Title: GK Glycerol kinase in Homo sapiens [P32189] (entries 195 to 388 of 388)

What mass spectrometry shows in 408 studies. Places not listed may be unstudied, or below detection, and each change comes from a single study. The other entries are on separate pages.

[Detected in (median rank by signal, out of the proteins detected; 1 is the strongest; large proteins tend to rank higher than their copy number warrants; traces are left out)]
synovial membrane [no. 3700 of 7000 (1 study)]
dermal fibroblasts [no. 3900 of 7500 (2 studies, 2500 to 5200)]
cervical squamous cell carcinoma cells [no. 3600 of 6300 (1 study)]
HFFF-TERT fibroblasts (Homo sapiens with Vaccinia virus) [no. 3800 of 6900 (2 studies, 3000 to 4500)]
OVCAR-3 cells [no. 4200 of 8700 (2 studies, 3300 to 5200)]
exocrine pancreas [no. 3700 of 6700 (1 study)]
naive pluripotent stem cells [no. 3000 of 4300 (1 study)]
HFFF-TERT fibroblasts [no. 3800 of 6900 (2 studies, 2900 to 4700)]
T47D cells [no. 3500 of 5900 (3 studies, 2200 to 3700)]
HFFF2 cells (Homo sapiens with Human betaherpesvirus 5) [no. 3800 of 6800 (1 study)]
head and neck squamous cell carcinoma tumor [no. 4400 of 9200 (1 study)]
A673 cells [no. 3700 of 6300 (1 study)]
lung [no. 4300 of 8300 (2 studies, 2700 to 5800)]
NCI-H2030 cells [no. 3700 of 6200 (1 study)]
SW480 cells [no. 4100 of 7400 (4 studies, 3500 to 4800)]
BT-20 cells [no. 4300 of 8100 (1 study)]
HCT116 cells [no. 4700 of 9700 (2 studies, 4400 to 5000)]
HMy2.C1R cells [no. 4200 of 7700 (1 study)]
A549 cells [no. 4300 of 8000 (4 studies, 2800 to 5300)]
22Rv1 cells [no. 3800 of 6300 (2 studies, 3300 to 4300)]
MEL202 R625G-DEG cells [no. 4300 of 7900 (1 study)]
Jurkat cells [no. 4300 of 8100 (4 studies, 3700 to 5700)]
neural progenitor cells [no. 4000 of 6700 (2 studies, 3000 to 5000)]
MDA-MB-231-LM2 cells [no. 3600 of 5600 (1 study)]
MCF10A cells [no. 4200 of 7400 (3 studies, 3400 to 4600)]
prostate cancer cells [no. 4800 of 9600 (1 study)]
transplanted colon organoids [no. 4100 of 6700 (1 study)]
T-ALL cells [no. 4300 of 7500 (1 study)]
MM.1S cells [no. 3700 of 5400 (3 studies, 2600 to 3800)]
MCF7 cells [no. 4500 of 8200 (4 studies, 4000 to 4900)]
MDA-MB-231 cells [no. 4500 of 8200 (6 studies, 1700 to 5700)]
aortic endothelial cells [no. 4700 of 8600 (1 study)]
dermal microvascular endothelial cells [no. 4100 of 6700 (2 studies, 3900 to 4400)]
osteosarcoma cells [no. 4300 of 7100 (1 study)]
lymphoma cell lines [no. 4900 of 9100 (1 study)]
HMC3 cells [no. 4600 of 8100 (2 studies, 4500 to 4700)]
SUM159PT cells [no. 4100 of 6400 (2 studies, 3300 to 4900)]
liver endothelial cells [no. 4700 of 8400 (1 study)]
Hs 578T cells [no. 3900 of 5800 (1 study)]
differentiated neural progenitor cells [no. 4000 of 5900 (1 study)]
Ewing sarcoma xenograft tumors (Homo sapiens with Mus musculus) [no. 3900 of 5600 (1 study)]
brain endothelial cells [no. 4800 of 8500 (1 study)]
induced pluripotent stem cells [no. 4700 of 8000 (5 studies, 3400 to 5500)]
medulloblastoma [no. 4500 of 7200 (1 study)]
giant cell tumor of bone cells [no. 4500 of 7000 (1 study)]
KM12SM cells [no. 4400 of 6700 (1 study)]
A549 cells (Homo sapiens with Influenza A virus) [no. 4900 of 8600 (1 study)]
QBI-293 cells [no. 4500 of 7000 (1 study)]
BJ-5ta cells [no. 4300 of 6400 (1 study)]
osteoblasts [no. 4500 of 7100 (1 study)]
MFM223 and MDA-MB-231 cells [no. 4500 of 6900 (1 study)]
proximal tubular epithelial cells [no. 4300 of 6400 (1 study)]
H460 cells [no. 4400 of 6500 (1 study)]
articular chondrocytes [no. 4600 of 7200 (1 study)]
HUVEC [no. 5200 of 8900 (2 studies, 5100 to 5300)]
1BR3-hTERT cells [no. 4800 of 7400 (1 study)]
HFFF2 cells [no. 4600 of 6700 (1 study)]
thoracic aorta [no. 4700 of 6800 (1 study)]
U2OS cells [no. 5500 of 9300 (2 studies, 5200 to 5900)]
iPSC-derived cardiomyocytes [no. 6000 of 11000 (1 study)]
breast [no. 4900 of 7300 (1 study)]
endothelial colony forming cells [no. 5300 of 8300 (1 study)]
lung endothelial cells [no. 5400 of 8500 (1 study)]
blood outgrowth endothelial cells [no. 5400 of 8300 (1 study)]
colon organoids [no. 5100 of 7400 (1 study)]
kidney endothelial cells [no. 5500 of 8500 (1 study)]
kidney tubular epithelial cells [no. 5800 of 9200 (1 study)]
cardiac endothelial cells [no. 5600 of 8400 (1 study)]
trophectoderm-like cells [no. 5800 of 8600 (1 study)]
ovarian tumor [no. 6000 of 8900 (1 study)]

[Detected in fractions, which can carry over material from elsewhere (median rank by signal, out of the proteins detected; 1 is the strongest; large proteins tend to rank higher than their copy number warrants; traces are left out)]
HEK293 cells, mitochondria [no. 430 of 1800 (3 studies, 220 to 490)]
SH-SY5Y cells, mitochondria [no. 570 of 3000 (1 study)]
foreskin fibroblasts, nucleus [no. 710 of 4500 (1 study)]
metastatic melanoma tissue, extracellular vesicles [no. 840 of 6000 (1 study)]
engineered vascular tissue, ECM-enriched extract (guanidine) [no. 980 of 7800 (1 study)]
engineered vascular tissue, soluble extract [no. 1200 of 8100 (1 study)]
retina, RIPA buffer extract [no. 920 of 4600 (1 study)]
HEK293T cells, mitochondria [no. 710 of 2700 (1 study)]
glioblastoma cells, mitochondria-associated membranes [no. 1200 of 7500 (1 study)]
angular gyrus, sarkosyl-insoluble fraction [no. 1400 of 7500 (1 study)]
amniotic fluid, extracellular vesicles [no. 1100 of 4100 (2 studies, 920 to 1300)]
fibroblasts, organelles [no. 1500 of 6700 (1 study)]
PC-3 cells, membranes [no. 1200 of 4600 (1 study)]
angular gyrus, Sarkosyl-soluble fraction [no. 1200 of 4000 (1 study)]
fibroblasts, organelles (Homo sapiens with Murine respirovirus) [no. 1600 of 6700 (1 study)]
Huh7 cells, cytoplasm [no. 1700 of 5700 (1 study)]

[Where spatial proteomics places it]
mitochondrion [NCI-H1975 cells, NCI-H2009 cells, Flp-In 293 cells, MRC-5 cells, HFFF2 cells, fibroblasts, U2OS cells, liver, HEK293 cells, SGBS adipocytes, iNeurons]

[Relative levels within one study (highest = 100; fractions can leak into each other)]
liver cancer cell lines 100, skin cancer cell lines 97, thyroid cancer cells 96, haematopoietic and lymphoid cancer cell lines 83, down to kidney cancer cell lines 40
T47D cells 100, HCC1419 cells 98, MDA-MB-157 cells 76, SUM149PT cells 73, down to HCC38 cells 54
HCC2157 cells 100, MDA-MB-468 cells 68, MDA-MB-453 cells 62, BT-549 cells 61, down to SUM185PE cells 41
SK-MEL-3 cells 100, SH-4 cells 24, SK-MEL-1 cells 22, G-361 cells 16, down to A375 cells 4
Kasumi-10 cells 100, COG-LL-394h cells 63, COG-LL-355h cells 54, Kasumi-2 cells 46, down to P12-ICHIKAWA cells 21
HEK293T cells 100, RPE1 cells 42, U2OS cells 25, HCT116 cells 23
HepG2 cells 100, PLC/PRF/5 cells 81, Huh7 cells 34, Hep3B cells 28, down to HuH-6 cells 1
HepG2 cells 100, PLC/PRF/5 cells 81, Huh7 cells 34, Hep3B cells 28, down to Huh-6 cells 1
NOMO-1 cells 100, MOLM-16 cells 67, K562 cells 15
fractions of MDA-MB-231 cells: motile vesicles 100, large extracellular vesicles 74, blebbisomes 68, small extracellular vesicles 3

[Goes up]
HIV-1 and SARS-CoV-2 co-infection vs mock, in primary human brain astrocytes cultured from healthy cortical tissue: 1.4-fold (n=3)
cysteine vs untreated, in human cultured cells: 2.5-fold (n=3)
rosiglitazone vs solvent control, in adipocytes differentiated in culture from stromal vascular fraction cells of human subcutaneous adipose tissue: 3-fold (n=7)
HSV-1 infection 36 h vs 0 h, in human gingival fibroblasts cultured in vitro: 1.7-fold (n=3)
HSV-1 infection 48 h vs 0 h, in human gingival fibroblasts cultured in vitro: 1.7-fold (n=3)
HSV-1 infection 72 h vs 0 h, in human gingival fibroblasts cultured in vitro: 2.2-fold (n=3)
YRDC knockdown vs control knockdown, both in high threonine medium, in human GSC456 glioblastoma stem cells: 1.4-fold (n=4)
BRG1 knockout after 8 months vs early time point, in human HCT116 colorectal cancer cells: 1.4-fold (n=2)
MFN2-FLAG re-expression vs MFN2 knockout, in human HEK293 cells: 1.6-fold (n=5)
narciclasine (24 h) vs DMSO, in human HMC3 microglial cells: 1.5-fold (n=3)
Inflachromene (5 days) vs untreated, in proliferative early-passage human IMR90 lung fibroblasts: 3.2-fold (n=3)
Ngn2-induced neurons (18 days) vs hiPSCs, in human hiPSC-derived Ngn2-induced neurons vs human hiPSCs: 5.6-fold (n=2)
day 2 vs day 0 of neuronal differentiation, in H9 human embryonic stem cells differentiating into induced neurons by NGN2 induction: 1.3-fold (n=2)
day 4 vs day 0 of neuronal differentiation, in H9 human embryonic stem cells differentiating into induced neurons by NGN2 induction: 1.4-fold (n=2)
day 8 vs day 0 of neuronal differentiation, in H9 human embryonic stem cells differentiating into induced neurons by NGN2 induction: 1.5-fold (n=2)
day 10 vs day 0 of neuronal differentiation, in H9 human embryonic stem cells differentiating into induced neurons by NGN2 induction: 1.6-fold (n=2)
day 12 vs day 0 of neuronal differentiation, in H9 human embryonic stem cells differentiating into induced neurons by NGN2 induction: 1.5-fold (n=2)
day 7 of neuronal induction vs undifferentiated iPSCs, in human iPSC-derived cells carrying doxycycline-inducible NGN2, cultured feeder-free: 1.6-fold (n=3)
day 14 of neuronal induction vs undifferentiated iPSCs, in human iPSC-derived cells carrying doxycycline-inducible NGN2, cultured feeder-free: 1.9-fold (n=3)
day 60 vs day 5 of maturation, cTnC D65A mutant, in human iPSC-derived cardiomyocytes: 3-fold (n=3)
day 21 of neuronal differentiation vs undifferentiated iPSCs, in human KOLF2.1J iPSCs differentiated into neurons in culture: 1.8-fold (n=5)
day 28 of neuronal differentiation vs undifferentiated iPSCs, in human KOLF2.1J iPSCs differentiated into neurons in culture: 2-fold (n=5)
imatinib-resistant ImR vs parental K562, both drug-free, in human K562 chronic myeloid leukemia cells and their imatinib-resistant derivative ImR: 2.1-fold (n=4)
compound T (48 h) vs DMSO, in human LNCaP cells: 1.6-fold (n=3)
TGF-β1 (10 days) vs untreated, in human MCF10A cells: 1.5-fold (n=2)
100 nM crenolanib vs DMSO control, in human MOLM-14 acute myeloid leukemia cells: 1.4-fold (n=3)
crenolanib plus HPI-1 combination vs DMSO control, in human MOLM-14 acute myeloid leukemia cells: 1.3-fold (n=3)
500 nM brequinar (7 days) vs DMSO, in human PaTu-8902 pancreatic cancer cells: 2.3-fold (n=3)
5 uM brequinar (7 days) vs DMSO, in human PaTu-8902 pancreatic cancer cells: 2.3-fold (n=3)
PC3 prostate cancer cells vs benign RWPE-1 cells, both in MEM, in human PC3 prostate cancer cells vs human RWPE-1 benign prostate epithelial cells: 2-fold (n=3)
compound T (48 h) vs DMSO, in human PC3 cells: 2.9-fold (n=3)
late-stage vs early-stage model, in bioprinted 3D vascularized placenta barrier tissue models made from primary human trophoblasts and stroma cells: 2.9-fold (n=3)
signet ring carcinoma cells vs non-cancerous epithelial cells, in laser-microdissected cells from formalin-fixed prostate tissue of a patient with signet ring cell carcinoma: 2.6-fold (n=3)
10 µM TBBPA vs DMSO (8 days), in in vitro differentiated human SGBS adipocytes: 2.4-fold (n=4)
10 µM TCBPA vs DMSO (8 days), in in vitro differentiated human SGBS adipocytes: 2.3-fold (n=4)
retinoic acid in 10% FBS for 6 days vs undifferentiated, in human SH-SY5Y neuroblastoma cells: 2.1-fold (n=3)
long-term endurance training vs untrained, in men, in vastus lateralis skeletal muscle of adult men: 1.6-fold (n=9)
hypoxia vs normoxia, both at pH 6.4, in human SW1222 colorectal cancer cells: 1.7-fold (n=3)
acidic pH 6.4 vs pH 7.4, both in hypoxia, in human SW1222 colorectal cancer cells: 1.7-fold (n=3)
chronic vs acute stimulation at day 6, in in vitro stimulated primary human T cells: 2.3-fold (n=3)
chronic vs acute stimulation at day 8, in in vitro stimulated primary human T cells: 2.1-fold (n=3)
PMA-differentiated M0 macrophages vs undifferentiated THP-1 monocytes, in PMA-differentiated human THP-1 macrophages vs human THP-1 cells: 2-fold (n=3)
M1-like polarization (IFN-gamma + LPS) vs M0 macrophages, in PMA-differentiated human THP-1 macrophages: 2.5-fold (n=3)
DON vs untreated, in human U937 promonocytic cells: 1.4-fold (n=3)
DON plus prostratin vs untreated, in human U937 promonocytic cells: 1.4-fold (n=3)

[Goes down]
term vs second trimester gestation, in extracellular vesicles isolated from human amniotic fluid: 6.4-fold (n=6)
osteogenic induction for 14 days vs growth medium (day 0), mock control cells, in human ASC/TERT1 adipose-derived mesenchymal stem cells carrying an empty vector: 2.6-fold (n=3)
osteogenic induction for 14 days vs growth medium (day 0), control shRNA cells, in human ASC/TERT1 adipose-derived mesenchymal stem cells carrying a control shRNA vector: 1.9-fold (n=3)
EBV infection (2 days) vs uninfected, in primary B cells isolated from human peripheral blood and cultured: 1.3-fold (n=3)
L444P GCase overexpression vs empty vector, in human Flp-In T-REx HEK293 cells inducibly expressing V5-FLAG-tagged GCase or empty vector: 2.5-fold (n=2)
GTPBP8 knockout vs wild type, in mitochondria isolated from human HEK293 cells: 2.9-fold (n=3)
MFN2 knockout vs wild type, in human HEK293 cells: 1.6-fold (n=5)
MFN1-FLAG re-expression vs MFN1 knockout, in human HEK293 cells: 1.8-fold (n=5)
COX6B1 knockout vs wild type, in human HEK293 cells: 1.8-fold (n=3)
SDHA knockout vs control, in human HEK293 cells: 1.7-fold (n=3)
chronic heat stress 39 °C for 4 days vs 37 °C, Hsp90α knockout, in human HEK293T cells: 2-fold (n=3)
10 µM DUBTAC A1 (48 h) vs DMSO, in human Huh7 cells: 1.5-fold (n=3)
day 17 of differentiation vs day 0, in human induced pluripotent stem cells differentiated into keratinocytes in culture: 1.5-fold (n=5)
day 7 of differentiation vs day 0 iPSCs, in human Ff-I01 iPSCs differentiated into hepatocyte-like cells in 2D culture: 1.6-fold (n=3)
day 9 of differentiation vs day 0 iPSCs, in human Ff-I01 iPSCs differentiated into hepatocyte-like cells in 2D culture: 2.1-fold (n=3)
day 11 of differentiation vs day 0 iPSCs, in human Ff-I01 iPSCs differentiated into hepatocyte-like cells in 2D culture: 2.6-fold (n=3)
day 13 of differentiation vs day 0 iPSCs, in human Ff-I01 iPSCs differentiated into hepatocyte-like cells in 2D culture: 3.6-fold (n=3)
day 17 of differentiation vs day 0 iPSCs, in human Ff-I01 iPSCs differentiated into hepatocyte-like cells in 2D culture: 3.2-fold (n=2)
chronic BRAF-inhibitor resistant vs parental, both DMSO-treated, in human K029A melanoma cells: 6.4-fold (n=3)
T-cell-mediated rejection vs stable graft function control, in formalin-fixed paraffin-embedded kidney transplant biopsies from patients: quantified only in stable control (n=5, technical repeats)
lymphocyte-rich hepatocellular carcinoma vs adjacent normal tissue, in formalin-fixed paraffin-embedded liver tissue from patients with hepatocellular carcinoma: 1.5-fold (n=13)
palbociclib (7 days) vs DMSO, in serum-containing medium, in human MDA-MB-231 breast cancer cells: 2-fold (n=2)
palbociclib (7 days) vs DMSO, serum-free medium for the last 24 h, in human MDA-MB-231 breast cancer cells: 1.9-fold (n=3)
wild-type COX4I1 cDNA vs empty vector, in mitochondria isolated from COX4I1-knockout human MOLM-13 leukemia cells: 1.3-fold (n=3)
fucoidan (50 µg/ml) vs no fucoidan, both M1-like polarized, in PMA-differentiated human THP-1 macrophages: 1.8-fold (n=3)

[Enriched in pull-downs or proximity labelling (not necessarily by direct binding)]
wild-type Sec61b pull-down vs control pull-down, in Sec61b pull-downs from human HEK293 cells: quantified only in Sec61b WT (n=2)
wild-type Sec61b pull-down with ER stress-inducing drug vs control pull-down, in Sec61b pull-downs from human HEK293 cells: quantified only in Sec61b WT + drug (n=2)
E326K GCase pull-down vs empty vector control, in anti-FLAG pull-downs from human Flp-In T-REx HEK293 cells inducibly expressing V5-FLAG-tagged GCase or empty vector: 22-fold (n=2)
L444P GCase pull-down vs empty vector control, in anti-FLAG pull-downs from human Flp-In T-REx HEK293 cells inducibly expressing V5-FLAG-tagged GCase or empty vector: 8.8-fold (n=2)
APEX2-ULK1 vs APEX2 alone, both with non-targeting siRNA, in APEX2 proximity-labelling streptavidin pull-downs from human HEK293 Flp-In T-REx cells: 14-fold (n=3)
APEX2-ULK1 vs APEX2 alone, both with FIP200 siRNA, in APEX2 proximity-labelling streptavidin pull-downs from human HEK293 Flp-In T-REx cells: 8.1-fold (n=3)
anti-SSBP1 antibody vs control IgG, in antibody-guided proximity-labeling pull-downs from human HEK293T cells: quantified only in SSBP1 antibody (n=3)
anti-TOMM20 antibody vs control IgG, in antibody-guided proximity-labeling pull-downs from human HEK293T cells: 13-fold (n=3)
TOMM22-FLAG pull-down vs empty vector pull-down, in anti-FLAG pull-downs from mitochondria of human HEK293T cells: 20-fold (n=4)
TOMM22-FLAG pull-down vs empty vector pull-down, both after tBu-PhoX crosslinking, in anti-FLAG pull-downs from mitochondria of human HEK293T cells: 31-fold (n=5)
AFG3L2-His pull-down vs cells without His-tagged bait, in anti-His pull-downs from human HEK293T Flp-In T-REx cells after DSP cross-linking and digitonin lysis: 2.9-fold (n=4)
AFG3L2 E408Q-His pull-down vs cells without His-tagged bait, in anti-His pull-downs from human HEK293T Flp-In T-REx cells after DSP cross-linking and digitonin lysis: 2.8-fold (n=4)
PRICKLE2 miniTurboID vs miniTurboID alone, in streptavidin pull-downs of biotinylated proteins from human HEK293 T-REx cells expressing miniTurboID-V5: 3-fold (n=5)
673A-MA probe pull-down vs DMSO no-probe control, in streptavidin pull-downs from human cells with doxycycline-induced NRAS Q61R expression after 14 days of senescence induction: 8.9-fold (n=4)
APEX2-ULK1 wild type vs APEX2 alone, both tethered to mitochondria, in APEX2 proximity-labelling streptavidin pull-downs from human U2OS Flp-In T-REx cells expressing mitochondria-anchored FRB-FIS1: 15-fold (n=3)
APEX2-ULK1-K46I vs APEX2 alone, both tethered to mitochondria, in APEX2 proximity-labelling streptavidin pull-downs from human U2OS Flp-In T-REx cells expressing mitochondria-anchored FRB-FIS1: 20-fold (n=3)

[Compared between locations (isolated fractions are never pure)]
density fraction 4 (endo-lysosomal-enriched EVs) vs fraction 1 (plasma membrane-enriched EVs), in extracellular vesicles isolated by density gradient from postmortem brain tissue of individuals with Alzheimer's disease: 2.3-fold higher (n=8)
density fraction 7 (mitochondria-enriched EVs) vs fraction 4 (endo-lysosomal-enriched EVs), in extracellular vesicles isolated by density gradient from postmortem brain tissue of individuals with Alzheimer's disease: 5.7-fold higher (n=8)
density fraction 8 vs fraction 1, in extracellular vesicles isolated by density gradient from postmortem brain tissue of individuals with Alzheimer's disease: 20-fold higher (n=5)
membrane/organelle fraction vs cytosol, resting cells, in Homo sapiens CD4+ T cells: 3.1-fold higher (n=3)
FOXJ1-positive vs FOXJ1-negative epithelium, in laser-microdissected epithelial cells from human fallopian tube lesions and high-grade serous carcinoma: 3.5-fold higher (n=25)
nuclear vs cytoplasmic fraction, mock-infected, in Homo sapiens foreskin fibroblasts: 9.5-fold higher (n=3)
nuclear fraction vs cytoplasmic fraction, in Homo sapiens HEK293F cells: quantified only in nucleus input (n=4)
HepG2 cells vs PH5CH hepatocytes, in Homo sapiens: 19-fold higher (n=3)
MoVes vs small EVs, in extracellular vesicles from human MDA-MB-231 breast cancer cells: 24-fold higher (n=3)
ductal organoids vs exocrine tissue, in Homo sapiens: quantified only in Ductal organoids (n=2)

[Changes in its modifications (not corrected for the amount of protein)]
K153 acetylation (P32189): MS-275 (3 µM, 24 h) vs untreated, in human HAP1 cells: 1.4-fold higher (n=3)